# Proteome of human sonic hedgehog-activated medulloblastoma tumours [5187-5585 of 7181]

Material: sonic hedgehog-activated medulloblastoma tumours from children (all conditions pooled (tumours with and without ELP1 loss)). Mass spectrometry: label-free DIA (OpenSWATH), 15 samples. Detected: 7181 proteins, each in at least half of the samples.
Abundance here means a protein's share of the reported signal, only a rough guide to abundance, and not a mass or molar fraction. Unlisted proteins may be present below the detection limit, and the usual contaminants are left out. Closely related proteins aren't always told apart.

5187. ATXN3 — 4.3 ppm
5188. SPATS2L — 4.3 ppm
5189. ZNF768 — 4.3 ppm
5190. ERAL1 — 4.3 ppm, found in 14 of 15
5191. BSCL2 — 4.3 ppm, found in 14 of 15
5192. FAM177A1 — 4.3 ppm
5193. VEZT — 4.3 ppm
5194. MED25 — 4.3 ppm, found in 14 of 15
5195. BBS7 — 4.3 ppm
5196. TOR1AIP2 — 4.3 ppm
5197. AVEN — 4.3 ppm
5198. OSBPL5 — 4.2 ppm, found in 14 of 15
5199. CDKN2AIPNL — 4.2 ppm
5200. YRDC — 4.2 ppm
5201. MMRN2 — 4.2 ppm
5202. SLC44A1 — 4.2 ppm
5203. PRC1 — 4.2 ppm
5204. ARL10 — 4.2 ppm
5205. EML2 — 4.2 ppm
5206. MEX3B — 4.2 ppm
5207. PARG — 4.2 ppm, found in 14 of 15
5208. HEATR6 — 4.2 ppm
5209. SURF1 — 4.2 ppm
5210. MSTO1 — 4.2 ppm
5211. CUSTOS — 4.2 ppm
5212. TSPYL5 — 4.2 ppm, found in 11 of 15
5213. CTBS — 4.2 ppm
5214. RGMB — 4.2 ppm, found in 11 of 15
5215. POLD3 — 4.2 ppm, found in 13 of 15
5216. MXRA5 — 4.2 ppm, found in 14 of 15
5217. USF1 — 4.2 ppm, found in 14 of 15
5218. NOL10 — 4.2 ppm
5219. MOB3A — 4.2 ppm, found in 11 of 15
5220. NFRKB — 4.2 ppm
5221. SUPT7L — 4.2 ppm
5222. HOMER3 — 4.2 ppm
5223. STARD7 — 4.2 ppm
5224. WNK4 — 4.2 ppm
5225. ERCC5 — 4.2 ppm
5226. IFT22 — 4.2 ppm
5227. SGF29 — 4.2 ppm
5228. RBMX2 — 4.2 ppm
5229. TRAPPC6B — 4.2 ppm
5230. ZNF451 — 4.2 ppm
5231. PHLDB2 — 4.1 ppm, found in 10 of 15
5232. NCOA7 — 4.1 ppm, found in 14 of 15
5233. TOM1L1 — 4.1 ppm, found in 10 of 15
5234. USP16 — 4.1 ppm
5235. MED21 — 4.1 ppm
5236. WASHC2A — 4.1 ppm
5237. ABR — 4.1 ppm
5238. MRTFB — 4.1 ppm
5239. MLKL — 4.1 ppm
5240. SLC41A3 — 4.1 ppm
5241. PBX3 — 4.1 ppm
5242. UAP1L1 — 4.1 ppm
5243. RAB31 — 4.1 ppm
5244. PRDM10 — 4.1 ppm, found in 13 of 15
5245. BRAF — 4.1 ppm
5246. GPATCH8 — 4.1 ppm
5247. MAGED4 — 4.1 ppm
5248. ZNRF2 — 4.1 ppm
5249. UTP14C — 4.1 ppm
5250. EIF1AD — 4.1 ppm, found in 14 of 15
5251. IMP4 — 4.1 ppm
5252. UBE2A — 4.1 ppm
5253. POLE — 4 ppm
5254. CAMK1 — 4 ppm
5255. OMD — 4 ppm, found in 11 of 15
5256. GATC — 4 ppm
5257. PEG3 — 4 ppm, found in 11 of 15
5258. UQCC1 — 4 ppm
5259. RAB39A — 4 ppm
5260. MYD88 — 4 ppm
5261. ATF2 — 4 ppm
5262. SPECC1 — 4 ppm, found in 14 of 15
5263. RAD1 — 4 ppm
5264. CMC2 — 4 ppm, found in 12 of 15
5265. ANTXR2 — 4 ppm
5266. ELMO1 — 4 ppm
5267. DPP6 — 4 ppm, found in 11 of 15
5268. TUT1 — 4 ppm
5269. TEAD1 — 4 ppm, found in 14 of 15
5270. NLGN4Y — 4 ppm
5271. PHAF1 — 4 ppm
5272. KDM5D — 4 ppm
5273. IMP3 — 4 ppm, found in 14 of 15
5274. TJAP1 — 4 ppm, found in 14 of 15
5275. TMEM41A — 4 ppm, found in 14 of 15
5276. ASL — 4 ppm
5277. ATG2B — 4 ppm
5278. GLMN — 4 ppm
5279. CYBC1 — 4 ppm
5280. PARP14 — 4 ppm, found in 13 of 15
5281. JAK1 — 4 ppm
5282. ATP11B — 4 ppm
5283. PDE4D — 4 ppm, found in 13 of 15
5284. SELENOO — 4 ppm
5285. FBP1 — 4 ppm
5286. FASTKD2 — 4 ppm
5287. TSEN15 — 4 ppm
5288. DIPK2A — 4 ppm, found in 14 of 15
5289. QPRT — 3.9 ppm, found in 14 of 15
5290. USF2 — 3.9 ppm
5291. NUBPL — 3.9 ppm, found in 13 of 15
5292. GIMAP4 — 3.9 ppm
5293. FOXO3 — 3.9 ppm
5294. ZIC5 — 3.9 ppm, found in 12 of 15
5295. MAGT1 — 3.9 ppm, found in 11 of 15
5296. RAD18 — 3.9 ppm, found in 14 of 15
5297. HUS1 — 3.9 ppm
5298. IGFBP5 — 3.9 ppm, found in 14 of 15
5299. TTC27 — 3.9 ppm, found in 13 of 15
5300. FAM91A1 — 3.9 ppm
5301. HGSNAT — 3.9 ppm
5302. FAT4 — 3.9 ppm, found in 14 of 15
5303. KEAP1 — 3.9 ppm
5304. SLU7 — 3.9 ppm, found in 14 of 15
5305. GADD45GIP1 — 3.9 ppm, found in 14 of 15
5306. WDR41 — 3.9 ppm
5307. CDC42SE2 — 3.9 ppm
5308. PANK2 — 3.9 ppm
5309. IFT46 — 3.9 ppm
5310. SLC25A40 — 3.9 ppm
5311. PIGO — 3.9 ppm
5312. COMMD8 — 3.9 ppm
5313. RRP8 — 3.9 ppm
5314. NUP42 — 3.8 ppm
5315. ING3 — 3.8 ppm
5316. JCHAIN — 3.8 ppm
5317. RAB11FIP1 — 3.8 ppm
5318. RCC1L — 3.8 ppm
5319. SGCB — 3.8 ppm
5320. FTL — 3.8 ppm, found in 13 of 15
5321. CTSS — 3.8 ppm
5322. PKP4 — 3.8 ppm
5323. PNMA1 — 3.8 ppm, found in 14 of 15
5324. VWA5A — 3.8 ppm, found in 13 of 15
5325. NCS1 — 3.8 ppm, found in 14 of 15
5326. ELAPOR2 — 3.8 ppm, found in 14 of 15
5327. CMSS1 — 3.8 ppm
5328. CLVS1 — 3.8 ppm, found in 14 of 15
5329. SLC39A6 — 3.8 ppm, found in 14 of 15
5330. FARS2 — 3.8 ppm, found in 14 of 15
5331. VGLL4 — 3.8 ppm
5332. GOLPH3L — 3.8 ppm
5333. SURF6 — 3.8 ppm, found in 14 of 15
5334. CAMKV — 3.8 ppm, found in 13 of 15
5335. CCNH — 3.8 ppm
5336. NEDD4 — 3.8 ppm
5337. ZNF280C — 3.8 ppm
5338. PPCDC — 3.8 ppm
5339. LRRC14 — 3.8 ppm
5340. HELZ — 3.8 ppm
5341. RTL8C — 3.8 ppm, found in 14 of 15
5342. CRTC3 — 3.8 ppm, found in 14 of 15
5343. LUZP1 — 3.8 ppm
5344. N4BP1 — 3.8 ppm
5345. CELSR3 — 3.8 ppm, found in 14 of 15
5346. IFIT3 — 3.7 ppm, found in 14 of 15
5347. DCAF8 — 3.7 ppm
5348. AFTPH — 3.7 ppm
5349. SH3BP1 — 3.7 ppm, found in 13 of 15
5350. SPOCK1 — 3.7 ppm, found in 8 of 15
5351. WNK2 — 3.7 ppm, found in 12 of 15
5352. MED29 — 3.7 ppm
5353. RCL1 — 3.7 ppm, found in 14 of 15
5354. FCHSD2 — 3.7 ppm, found in 14 of 15
5355. SLC39A11 — 3.7 ppm, found in 13 of 15
5356. WDR20 — 3.7 ppm, found in 14 of 15
5357. MSMO1 — 3.7 ppm
5358. PARP2 — 3.7 ppm
5359. BRF1 — 3.7 ppm, found in 13 of 15
5360. GPRASP2 — 3.7 ppm, found in 14 of 15
5361. GLI2 — 3.7 ppm
5362. LACTB2 — 3.7 ppm, found in 14 of 15
5363. MTURN — 3.7 ppm
5364. HECW1 — 3.7 ppm, found in 14 of 15
5365. PKP3 — 3.7 ppm, found in 13 of 15
5366. SLC25A21 — 3.7 ppm
5367. CSNK1G3 — 3.7 ppm
5368. PBXIP1 — 3.7 ppm
5369. TAMM41 — 3.7 ppm
5370. NSL1 — 3.7 ppm, found in 14 of 15
5371. UNC119 — 3.7 ppm, found in 14 of 15
5372. CEP170P1 — 3.7 ppm, found in 11 of 15
5373. CUEDC2 — 3.7 ppm
5374. TMCC3 — 3.7 ppm, found in 9 of 15
5375. UBA7 — 3.7 ppm
5376. P3H3 — 3.7 ppm, found in 13 of 15
5377. EFHD1 — 3.7 ppm
5378. MYT1 — 3.7 ppm
5379. TRAK1 — 3.7 ppm, found in 14 of 15
5380. COMMD10 — 3.7 ppm
5381. RAB24 — 3.7 ppm
5382. CTU2 — 3.7 ppm
5383. PALMD — 3.7 ppm, found in 13 of 15
5384. TTC4 — 3.7 ppm
5385. STX8 — 3.7 ppm, found in 14 of 15
5386. FPGT — 3.7 ppm, found in 14 of 15
5387. STXBP5L — 3.7 ppm, found in 13 of 15
5388. VASH1 — 3.7 ppm
5389. CAPN5 — 3.7 ppm
5390. BAZ2B — 3.7 ppm
5391. RICTOR — 3.7 ppm
5392. NRBP2 — 3.7 ppm, found in 14 of 15
5393. UBTD1 — 3.7 ppm, found in 11 of 15
5394. SIPA1 — 3.7 ppm
5395. CEP131 — 3.7 ppm
5396. TOP3A — 3.7 ppm
5397. ANKRD50 — 3.7 ppm
5398. CNOT6L — 3.7 ppm, found in 14 of 15
5399. NUSAP1 — 3.7 ppm, found in 14 of 15
5400. TAF6L — 3.6 ppm
5401. PAN2 — 3.6 ppm, found in 14 of 15
5402. NEK1 — 3.6 ppm
5403. SVBP — 3.6 ppm, found in 11 of 15
5404. UBE2Q1 — 3.6 ppm
5405. TMEM94 — 3.6 ppm
5406. CRTC2 — 3.6 ppm
5407. WDR5B — 3.6 ppm, found in 12 of 15
5408. TRIP10 — 3.6 ppm
5409. MED9 — 3.6 ppm, found in 14 of 15
5410. UCK2 — 3.6 ppm
5411. FXN — 3.6 ppm, found in 12 of 15
5412. APOL1 — 3.6 ppm
5413. SCART1 — 3.6 ppm
5414. TAPT1 — 3.6 ppm
5415. GABPB1 — 3.6 ppm
5416. NUMBL — 3.6 ppm
5417. GDAP2 — 3.6 ppm
5418. KDM2A — 3.6 ppm
5419. GSKIP — 3.6 ppm
5420. PRKD1 — 3.6 ppm, found in 14 of 15
5421. DDR1 — 3.5 ppm, found in 14 of 15
5422. SZT2 — 3.5 ppm
5423. SDAD1 — 3.5 ppm, found in 13 of 15
5424. PRRT2 — 3.5 ppm, found in 9 of 15
5425. ZNF574 — 3.5 ppm
5426. EFR3A — 3.5 ppm
5427. BLOC1S6 — 3.5 ppm
5428. CBR4 — 3.5 ppm, found in 13 of 15
5429. OSGEPL1 — 3.5 ppm
5430. GGACT — 3.5 ppm, found in 13 of 15
5431. DNMT3B — 3.5 ppm
5432. KMT2B — 3.5 ppm
5433. NTM — 3.5 ppm, found in 13 of 15
5434. GOLGA4 — 3.5 ppm
5435. CXorf38 — 3.5 ppm, found in 13 of 15
5436. NCEH1 — 3.5 ppm
5437. GNA12 — 3.5 ppm
5438. PJA2 — 3.5 ppm
5439. JUND — 3.5 ppm, found in 14 of 15
5440. TAP2 — 3.5 ppm
5441. GUSB — 3.5 ppm
5442. ARHGEF10 — 3.5 ppm
5443. MRM3 — 3.5 ppm
5444. VTI1B — 3.5 ppm
5445. NRDE2 — 3.4 ppm
5446. RETSAT — 3.4 ppm
5447. COX7B — 3.4 ppm, found in 12 of 15
5448. UBAC1 — 3.4 ppm
5449. FDX1 — 3.4 ppm
5450. PGM5 — 3.4 ppm, found in 11 of 15
5451. DENND1A — 3.4 ppm
5452. MORF4L2 — 3.4 ppm
5453. STON2 — 3.4 ppm, found in 13 of 15
5454. DGAT1 — 3.4 ppm
5455. PALS1 — 3.4 ppm, found in 13 of 15
5456. GMEB2 — 3.4 ppm
5457. PMS1 — 3.4 ppm
5458. MAOA — 3.4 ppm, found in 14 of 15
5459. RIPOR1 — 3.4 ppm
5460. MED18 — 3.4 ppm
5461. PIK3R2 — 3.4 ppm, found in 14 of 15
5462. GPAT4 — 3.4 ppm
5463. DIP2C — 3.4 ppm
5464. PIR — 3.4 ppm
5465. VPS37A — 3.4 ppm
5466. MNDA — 3.4 ppm
5467. BRPF1 — 3.4 ppm
5468. SV2B — 3.4 ppm, found in 13 of 15
5469. COX15 — 3.4 ppm
5470. PTPN2 — 3.4 ppm
5471. EIF2D — 3.4 ppm
5472. SATB1 — 3.4 ppm, found in 13 of 15
5473. TTC21B — 3.3 ppm
5474. BCAP29 — 3.3 ppm
5475. DIMT1 — 3.3 ppm
5476. ANKRD44 — 3.3 ppm, found in 14 of 15
5477. ERCC3 — 3.3 ppm
5478. CHD1 — 3.3 ppm, found in 14 of 15
5479. STING1 — 3.3 ppm, found in 13 of 15
5480. PCF11 — 3.3 ppm
5481. DSCC1 — 3.3 ppm, found in 14 of 15
5482. CDK2AP2 — 3.3 ppm
5483. PDK2 — 3.3 ppm, found in 14 of 15
5484. YOD1 — 3.3 ppm
5485. BRWD1 — 3.3 ppm
5486. MOSPD2 — 3.3 ppm, found in 13 of 15
5487. SLC12A9 — 3.3 ppm
5488. NFX1 — 3.3 ppm
5489. HAUS8 — 3.3 ppm
5490. STK38L — 3.3 ppm
5491. PPP1R9A — 3.3 ppm
5492. NMNAT1 — 3.3 ppm
5493. RPAIN — 3.3 ppm
5494. MROH1 — 3.3 ppm, found in 14 of 15
5495. L3HYPDH — 3.3 ppm, found in 11 of 15
5496. PRMT3 — 3.3 ppm
5497. S100A8 — 3.3 ppm
5498. AGR2 — 3.3 ppm
5499. PHF2 — 3.3 ppm, found in 14 of 15
5500. CLCN7 — 3.3 ppm
5501. SRCIN1 — 3.3 ppm, found in 12 of 15
5502. OXA1L — 3.3 ppm
5503. KTI12 — 3.3 ppm
5504. TIMELESS — 3.3 ppm
5505. MGST1 — 3.3 ppm, found in 11 of 15
5506. RIMS3 — 3.2 ppm, found in 9 of 15
5507. SHARPIN — 3.2 ppm
5508. BCL7A — 3.2 ppm
5509. FAM8A1 — 3.2 ppm
5510. DGCR8 — 3.2 ppm, found in 14 of 15
5511. ULK3 — 3.2 ppm
5512. SEPHS2 — 3.2 ppm, found in 13 of 15
5513. USP22 — 3.2 ppm
5514. KATNAL1 — 3.2 ppm, found in 14 of 15
5515. ERGIC2 — 3.2 ppm
5516. MNAT1 — 3.2 ppm
5517. WDR54 — 3.2 ppm
5518. SHC1 — 3.2 ppm
5519. GPC6 — 3.2 ppm
5520. RANBP10 — 3.2 ppm
5521. BICD2 — 3.2 ppm, found in 14 of 15
5522. TRPT1 — 3.2 ppm
5523. IFI16 — 3.2 ppm, found in 13 of 15
5524. PDE1A — 3.2 ppm, found in 11 of 15
5525. TTC7B — 3.2 ppm, found in 11 of 15
5526. FAM168A — 3.2 ppm, found in 14 of 15
5527. ARL14EP — 3.2 ppm
5528. PROS1 — 3.2 ppm
5529. PVALB — 3.2 ppm, found in 8 of 15
5530. MRFAP1 — 3.2 ppm
5531. CHST14 — 3.2 ppm
5532. DNAJC16 — 3.2 ppm
5533. TCEAL2 — 3.2 ppm, found in 14 of 15
5534. ARAF — 3.2 ppm
5535. ERI1 — 3.2 ppm
5536. MRPS16 — 3.2 ppm
5537. DISP2 — 3.2 ppm, found in 13 of 15
5538. DYNC1I1 — 3.2 ppm, found in 13 of 15
5539. RGN — 3.2 ppm, found in 14 of 15
5540. TLE1 — 3.2 ppm
5541. LPCAT3 — 3.2 ppm
5542. GBA2 — 3.2 ppm, found in 14 of 15
5543. ZNF827 — 3.2 ppm
5544. SPOUT1 — 3.2 ppm, found in 14 of 15
5545. MXRA7 — 3.2 ppm
5546. NPRL3 — 3.2 ppm
5547. VARS2 — 3.1 ppm, found in 14 of 15
5548. FZD7 — 3.1 ppm, found in 13 of 15
5549. HAUS3 — 3.1 ppm
5550. USP46 — 3.1 ppm
5551. JMJD7 — 3.1 ppm, found in 14 of 15
5552. ELP4 — 3.1 ppm, found in 14 of 15
5553. DERPC — 3.1 ppm, found in 12 of 15
5554. KIF14 — 3.1 ppm, found in 14 of 15
5555. USP3 — 3.1 ppm
5556. ACSF2 — 3.1 ppm
5557. INPPL1 — 3.1 ppm
5558. CLP1 — 3.1 ppm, found in 14 of 15
5559. D2HGDH — 3.1 ppm, found in 14 of 15
5560. STARD10 — 3.1 ppm, found in 13 of 15
5561. MRPS5 — 3.1 ppm, found in 13 of 15
5562. AGPAT3 — 3.1 ppm, found in 13 of 15
5563. PRKAG2 — 3.1 ppm, found in 11 of 15
5564. MTMR12 — 3.1 ppm
5565. FAM118A — 3.1 ppm, found in 12 of 15
5566. KDM5C — 3.1 ppm
5567. RWDD1 — 3.1 ppm
5568. POLRMT — 3.1 ppm
5569. TTYH3 — 3.1 ppm
5570. MBNL2 — 3.1 ppm, found in 13 of 15
5571. DHRS4 — 3.1 ppm
5572. NTAQ1 — 3.1 ppm, found in 14 of 15
5573. SDE2 — 3 ppm, found in 12 of 15
5574. PEG10 — 3 ppm, found in 11 of 15
5575. POLR3B — 3 ppm
5576. MAST1 — 3 ppm
5577. RMND5A — 3 ppm
5578. TRIM26 — 3 ppm
5579. NADSYN1 — 3 ppm
5580. NEK7 — 3 ppm, found in 13 of 15
5581. S100A9 — 3 ppm
5582. EXOC6 — 3 ppm
5583. GRAMD4 — 3 ppm
5584. HACE1 — 3 ppm
5585. HYCC1 — 3 ppm, found in 14 of 15